# Ivermectin versus vehicle in coronavirus-infected mouse H2.35 cells

Mouse H2.35 hepatocyte-derived cells were infected with murine hepatitis virus A59, a model betacoronavirus. They were then cultured for 24 hours with 6 µM ivermectin or DMSO vehicle. Ivermectin is an antiparasitic macrocyclic lactone that has been proposed to act against viruses through host mechanisms such as blocking importin-mediated nuclear transport.

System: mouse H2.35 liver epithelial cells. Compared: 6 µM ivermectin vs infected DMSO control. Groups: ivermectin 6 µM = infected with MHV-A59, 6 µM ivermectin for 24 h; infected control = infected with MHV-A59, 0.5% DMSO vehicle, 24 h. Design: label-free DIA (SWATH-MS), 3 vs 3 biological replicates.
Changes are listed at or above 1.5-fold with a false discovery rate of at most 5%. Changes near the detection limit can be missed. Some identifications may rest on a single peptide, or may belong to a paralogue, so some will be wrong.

Of 2915 proteins compared, 4 were higher and 2 lower in “ivermectin 6 µM” than in “infected control”.

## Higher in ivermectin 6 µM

| Symbol | Protein name | Fold change | Consistent replicates |
| --- | --- | --- | --- |
| Hmox1 | Heme oxygenase 1 | 6.2× | 3/3 |
| Asah1 | Acid ceramidase | 4.4× | 3/3 |
| Sqle | Squalene monooxygenase | 4.4× | 3/3 |
| Mfge8 | Lactadherin | 3.6× | 3/3 |

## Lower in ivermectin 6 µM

| Symbol | Protein | Organism | Fold change | Consistent replicates |
| --- | --- | --- | --- | --- |
| Parp4 | Protein mono-ADP-ribosyltransferase PARP4 | Mus musculus | 7.9× | 3/3 |
| S | Spike glycoprotein | Murine coronavirus | 1.7× | 3/3 |

Heme oxygenase 1, a classic oxidative-stress-inducible enzyme, shows the largest increase. Squalene monooxygenase from the cholesterol synthesis pathway, acid ceramidase and lactadherin also rise. Spike protein falls only modestly.